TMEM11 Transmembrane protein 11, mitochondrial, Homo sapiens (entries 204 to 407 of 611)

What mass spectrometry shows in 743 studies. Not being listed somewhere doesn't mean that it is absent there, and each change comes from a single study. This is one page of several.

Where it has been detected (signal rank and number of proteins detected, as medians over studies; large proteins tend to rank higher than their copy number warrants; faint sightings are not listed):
pheochromocytoma cells  no. 2100 of 3600 (1 study)
MUTZ-3 cells  no. 2200 of 4200 (1 study)
THP-1 macrophages  no. 2600 of 5600 (2 studies, 2300 to 2900)
SW620 cells  no. 2800 of 6800 (3 studies, 2100 to 4100)
epidermis of skin equivalent  no. 2100 of 3700 (1 study)
gingival fibroblasts (Homo sapiens with Human alphaherpesvirus 1)  no. 2500 of 5200 (1 study)
HFF-1 cells (Homo sapiens with Human betaherpesvirus 5)  no. 2500 of 5100 (1 study)
U251 cells  no. 2600 of 5400 (3 studies, 1900 to 3500)
HAP1 cells  no. 3000 of 7100 (9 studies, middle half 2700 to 3900)
umbilical vein endothelial cells  no. 2700 of 5900 (3 studies, 2300 to 3700)
patient-derived glioblastoma cells  no. 2200 of 4100 (1 study)
NB1 cells  no. 3200 of 8300 (2 studies, 2300 to 4100)
peripheral blood leukocytes  no. 2200 of 4100 (1 study)
breast tumor  no. 2700 of 5700 (2 studies, 910 to 4400)
A549 cells (Homo sapiens with Human adenovirus C serotype 5)  no. 2600 of 5600 (1 study)
A549-ACE2 cells (Homo sapiens with Severe acute respiratory syndrome coronavirus 2)  no. 2600 of 5400 (2 studies, 1700 to 3500)
SU.86.86 cells  no. 3200 of 7900 (1 study)
TT cells  no. 3200 of 8100 (1 study)
LS174T cells  no. 2800 of 6000 (1 study)
RH36 cells  no. 2300 of 4300 (1 study)
DU145 cells  no. 2800 of 6200 (2 studies)
HMC3 cells  no. 3200 of 8100 (2 studies, 1900 to 4600)
HT-1080 cells  no. 3300 of 8200 (3 studies, 1700 to 3500)
diffuse intrinsic pontine glioma cells  no. 2200 of 3800 (1 study)
melanoma  no. 2800 of 6100 (2 studies, 2000 to 3700)
OVSAHO cells  no. 2600 of 5000 (1 study)
motor cortex  no. 2000 of 3000 (1 study)
cerebral organoids  no. 2900 of 6500 (4 studies, 2400 to 4300)
MCF-7 cells  no. 3000 of 7000 (14 studies, middle half 2600 to 3900)
PC-3 cells  no. 3000 of 6900 (7 studies, 2200 to 4200)
ChiPS4 cells  no. 2300 of 3900 (1 study)
hepatocytes  no. 2400 of 4500 (5 studies, 2300 to 2800)
HepG2 cells  no. 3100 of 7400 (14 studies, middle half 2800 to 3300)
granulosa cells  no. 2800 of 5700 (1 study)
IGROV1 cells  no. 2600 of 5200 (1 study)
iPSC-derived cardiac cells  no. 3000 of 6800 (1 study)
craniopharyngioma  no. 2700 of 5300 (1 study)
MDA-MB-231 cells  no. 2600 of 4900 (19 studies, middle half 1800 to 3100)
pancreatic islets  no. 2800 of 5800 (2 studies, 2600 to 3000)
LPS141 cells  no. 3000 of 6600 (1 study)
prefrontal cortex  no. 3400 of 8500 (1 study)
SW1463 cells  no. 3400 of 8600 (1 study)
SEM cells  no. 3400 of 8100 (1 study)
iPSC-derived podocytes  no. 2200 of 3400 (1 study)
SK-MEL-28 cells  no. 3100 of 7000 (2 studies, 1800 to 4500)
keratinocytes  no. 2400 of 4100 (2 studies, 2200 to 2600)
gastric cancer cell lines  no. 3300 of 7500 (1 study)
patient-derived tumoroids  no. 3100 of 6600 (1 study)
A549-ACE2 cells  no. 2800 of 5400 (2 studies, 2000 to 3600)
pericytes (Homo sapiens with Human immunodeficiency virus 1 with Severe acute respiratory syndrome coronavirus 2)  no. 3000 of 6500 (1 study)
Kasumi-1 cells  no. 2500 of 4500 (1 study)
SH-SY5Y cells  no. 3300 of 7500 (10 studies, middle half 2900 to 3800)
KM12 cells  no. 3100 of 6700 (1 study)
SK-N-BE(2) cells (Homo sapiens with Human alphaherpesvirus 3)  no. 2800 of 5600 (1 study)
A549 cells (Homo sapiens with Severe acute respiratory syndrome coronavirus 2)  no. 2800 of 5500 (2 studies, 1700 to 3900)
urinary bladder  no. 2600 of 4600 (1 study)
U2OS cells  no. 3100 of 6700 (9 studies, middle half 2200 to 3600)
Caco-2 cells (Homo sapiens with Severe acute respiratory syndrome coronavirus 2)  no. 2800 of 5200 (3 studies, 2600 to 2900)
iPSC-derived cardiomyocyte differentiation culture  no. 2500 of 4400 (1 study)
293T cells  no. 3400 of 7600 (1 study)
skull  no. 2800 of 5100 (1 study)
BT-549 cells  no. 3300 of 7200 (2 studies)
Huh7 cells (Homo sapiens with Severe acute respiratory syndrome coronavirus 2)  no. 3400 of 7600 (1 study)
pancreatic tumor  no. 3500 of 8200 (2 studies, 2800 to 4200)
BT-20 cells  no. 3500 of 8100 (1 study)
Huh7 cells  no. 3300 of 7400 (9 studies, middle half 2500 to 4000)
neural stem cells  no. 3600 of 8400 (2 studies, 1700 to 5400)
neuroepithelial stem cells  no. 2200 of 3200 (1 study)
HaCaT cells  no. 3400 of 7500 (4 studies, 750 to 4100)
BE(2)-C cells  no. 3400 of 7400 (1 study)
blood  no. 2300 of 3400 (1 study)
HT-29 cells  no. 3600 of 8300 (4 studies, 1000 to 4400)
293T cells (Homo sapiens with Severe acute respiratory syndrome coronavirus 2)  no. 3400 of 7600 (1 study)
trophectoderm-like cells  no. 3600 of 8600 (1 study)
hepatic progenitor cells  no. 2300 of 3400 (1 study)
AGS cells  no. 2900 of 5300 (3 studies, 2000 to 3500)
Capan-2 cells  no. 2800 of 4900 (1 study)
pelvis  no. 2900 of 5400 (1 study)
white matter  no. 2700 of 4700 (2 studies, 1500 to 4000)
iPSC-derived astrocytes  no. 3300 of 6900 (3 studies, 2400 to 4300)
pericytes (Homo sapiens with Severe acute respiratory syndrome coronavirus 2)  no. 3200 of 6500 (1 study)
embryoid bodies  no. 3900 of 9500 (1 study)
cortical organoids  no. 2800 of 4900 (4 studies, 2100 to 3200)
NB4 cells  no. 2800 of 4900 (2 studies, 2500 to 3100)
CaOV3 cells  no. 2800 of 5000 (1 study)
Huh7 cells (Homo sapiens with MERS coronavirus)  no. 3300 of 6900 (1 study)
OMM2.3 cells  no. 2300 of 3300 (1 study)
T cells  no. 2900 of 5300 (2 studies, 2500 to 3200)
A375 cells  no. 3100 of 6000 (10 studies, middle half 2700 to 3200)
T-REx-293 cells  no. 3300 of 7100 (2 studies, 3200 to 3500)
DLD-1 cells  no. 3500 of 7800 (4 studies, 3000 to 3900)
HEK293A cells  no. 2600 of 4400 (1 study)
PNT1A cells  no. 2900 of 5300 (1 study)
THP-1 cells  no. 3100 of 6100 (6 studies, 2500 to 3800)
Caco-2 cells  no. 2900 of 5200 (3 studies, 2600 to 3100)
peripheral blood mononuclear cells  no. 3200 of 6300 (3 studies, 2500 to 3600)
DKFZ-BT66 cells  no. 3100 of 5700 (1 study)
skin  no. 2900 of 5200 (3 studies, 1500 to 3700)
brain microvascular endothelial cells  no. 2800 of 4900 (5 studies, 2200 to 3600)
Purkinje cells  no. 2400 of 3400 (1 study)
dermal fibroblasts  no. 3100 of 5800 (7 studies, 2000 to 4000)
CD4+CCR6+ T cells  no. 2900 of 5000 (1 study)
KM12L4a cells  no. 3000 of 5600 (1 study)
NCI-H2030 cells  no. 3000 of 5600 (2 studies, 2900 to 3200)
LX-2 cells  no. 3500 of 7300 (2 studies, 2700 to 4200)
BT-474 cells  no. 3600 of 7700 (2 studies, 3400 to 3800)
kidney organoids  no. 2700 of 4200 (1 study)
Jurkat cells  no. 3500 of 7500 (7 studies, 2800 to 5100)
U-87 MG cells  no. 3500 of 7400 (3 studies, 930 to 3800)
SNU-423 cells  no. 3300 of 6600 (1 study)
OECM-1 cells  no. 3400 of 6700 (1 study)
HCT116 cells  no. 3400 of 6700 (17 studies, middle half 3200 to 3900)
T47D cells  no. 3300 of 6400 (2 studies, 2600 to 4000)
CD34+ bone marrow cells  no. 2600 of 4100 (1 study)
HPAF-II cells  no. 2900 of 4900 (1 study)
myotubes  no. 2900 of 4800 (1 study)
Merkel cell carcinoma xenograft tumor (Homo sapiens with Mus musculus)  no. 4300 of 11000 (1 study)
Calu-3 cells  no. 3600 of 7400 (2 studies, 3100 to 4000)
Calu-3 cells (Homo sapiens with Severe acute respiratory syndrome coronavirus 2)  no. 3600 of 7500 (2 studies, 3300 to 3900)
HPNE cells  no. 2900 of 4900 (1 study)
glioma stem cells  no. 3800 of 8500 (2 studies, 3400 to 4300)
blood neutrophils  no. 2700 of 4300 (2 studies, 2400 to 3000)
Ewing sarcoma cells  no. 3600 of 7300 (1 study)
HFFF2 cells (Homo sapiens with Human betaherpesvirus 5)  no. 3400 of 6800 (1 study)
premotor cortex  no. 2500 of 3700 (1 study)
K562 cells  no. 3300 of 6200 (14 studies, middle half 3000 to 3900)
SK-HEP-1 cells  no. 2500 of 3600 (1 study)
urothelial tumor cells  no. 2600 of 3700 (1 study)
pancreatic duct-like organoids  no. 3000 of 5000 (2 studies, 2400 to 3600)
skull bone marrow  no. 2800 of 4300 (1 study)
urothelial tumoroids  no. 2600 of 3800 (1 study)
AML cells  no. 3300 of 5800 (4 studies, 2100 to 3500)
stem cell-derived cardiomyocyte aggregates  no. 2700 of 4000 (1 study)
NCI-H1975 cells  no. 3800 of 7900 (1 study)
A549 cells (Homo sapiens with Influenza B virus)  no. 3100 of 5300 (1 study)
MOLM-13 cells  no. 3700 of 7600 (2 studies, 3400 to 4100)
glioblastoma cells  no. 3500 of 6800 (4 studies, 1800 to 4600)
synovial fibroblasts  no. 3300 of 6000 (1 study)
pluripotent stem cell-derived neurons  no. 2700 of 4100 (1 study)
ovarian tumor  no. 3700 of 7300 (3 studies, 3100 to 4100)
foreskin fibroblasts  no. 3000 of 4800 (1 study)
UM-UC-3 cells  no. 3100 of 5200 (1 study)
Huh7 xenograft tumor (Homo sapiens with Mus musculus)  no. 2900 of 4400 (1 study)
colorectal tumor  no. 4300 of 10000 (1 study)
naive T cells  no. 3200 of 5400 (1 study)
exocrine pancreas parenchyma  no. 3300 of 5900 (1 study)
U1 cells (Homo sapiens with Human immunodeficiency virus 1)  no. 3500 of 6400 (1 study)
mesenchymal stem cells  no. 3100 of 5100 (2 studies, 1400 to 4900)
bronchial epithelial cells  no. 3000 of 4600 (2 studies, 2400 to 3500)
Hep3B2.1-7 cells  no. 3600 of 6600 (1 study)
breast  no. 3600 of 6600 (2 studies, 3300 to 3800)
T24 cells  no. 3900 of 7700 (2 studies, 3200 to 4500)
bronchial epithelial cells (Homo sapiens with Severe acute respiratory syndrome-related coronavirus)  no. 3200 of 5400 (1 study)
LS180 cells  no. 4600 of 11000 (1 study)
PLB-985 cells  no. 3400 of 5900 (1 study)
pancreatic stellate cells  no. 2900 of 4200 (1 study)
memory T cells  no. 3300 of 5500 (1 study)
SK-MEL-147 cells  no. 4000 of 8000 (1 study)
ES-2 cells  no. 3100 of 4800 (1 study)
ML-2 cells  no. 3400 of 5800 (1 study)
GSC456 glioblastoma stem cells  no. 3700 of 7000 (1 study)
vertebra  no. 3400 of 5700 (1 study)
RKO cells  no. 3800 of 7100 (4 studies, 2700 to 4200)
THP-1 cells (Homo sapiens with Semliki Forest virus)  no. 3200 of 4900 (1 study)
placenta barrier model  no. 3800 of 7000 (1 study)
acute myeloid leukemia cells  no. 3000 of 4300 (1 study)
Panc-1 cells  no. 3700 of 6600 (5 studies, 2100 to 4400)
OCI-AML3 cells  no. 3500 of 6000 (1 study)
Ramos cells  no. 3700 of 6600 (3 studies, 1800 to 3800)
brain organoids (Homo sapiens with Oropouche virus)  no. 3300 of 5200 (1 study)
MV4-11 cells  no. 3900 of 7400 (3 studies, 3100 to 4700)
GAMG cells  no. 3800 of 7000 (2 studies, 3500 to 4100)
MelJuSo cells  no. 3800 of 6700 (1 study)
HEK293 Flp-In cells  no. 4200 of 8400 (1 study)
midbrain organoids  no. 3600 of 6300 (1 study)
adrenal gland  no. 3700 of 6300 (1 study)
ovarian carcinoma  no. 3100 of 4400 (1 study)
CD34+ hematopoietic stem/progenitor cells  no. 3900 of 7000 (1 study)
SK-OV-3 cells  no. 3200 of 4900 (2 studies, 3100 to 3400)
SUM159PT cells  no. 3400 of 5500 (3 studies, 2000 to 3600)
right atrium  no. 3400 of 5300 (1 study)
PSN1 cells  no. 4400 of 8900 (1 study)
CD4+ T cells  no. 4200 of 7700 (2 studies, 3100 to 5200)
A-498 cells  no. 4100 of 7400 (1 study)
mesangial cells  no. 3900 of 6800 (1 study)
MM.1S cells  no. 3700 of 6100 (4 studies, 1900 to 4200)
UT-7 cells  no. 3700 of 5900 (1 study)
HaCaT cells (Homo sapiens with Human alphaherpesvirus 1)  no. 3900 of 6600 (1 study)
A549-hACE2 cells (Homo sapiens with Severe acute respiratory syndrome coronavirus 2)  no. 4000 of 6700 (1 study)
head and neck squamous cell carcinoma tumor  no. 4600 of 9200 (1 study)
tumor pericytes  no. 3600 of 5600 (1 study)
T-ALL cells  no. 4200 of 7500 (1 study)
anterior lens capsule  no. 3600 of 5500 (1 study)
HCT-15 cells  no. 3600 of 5400 (1 study)
A549-hACE2 cells  no. 4000 of 6700 (1 study)
HFFF2 cells  no. 4000 of 6700 (1 study)
HFFF-TERT fibroblasts (Homo sapiens with Human betaherpesvirus 5)  no. 4300 of 7800 (1 study)
COR-L24 cells  no. 4500 of 8500 (1 study)
left atrium  no. 3600 of 5300 (1 study)
Huh7 cells (Homo sapiens with SARS coronavirus)  no. 4000 of 6500 (1 study)
HFFF-TERT fibroblasts (Homo sapiens with human cytomegalovirus)  no. 4200 of 7300 (1 study)
JeKo-1 cells  no. 3700 of 5500 (1 study)
bone marrow mesenchymal stem cells  no. 3700 of 5500 (2 studies, 2800 to 4700)
U937 cells  no. 4100 of 6800 (2 studies, 3700 to 4500)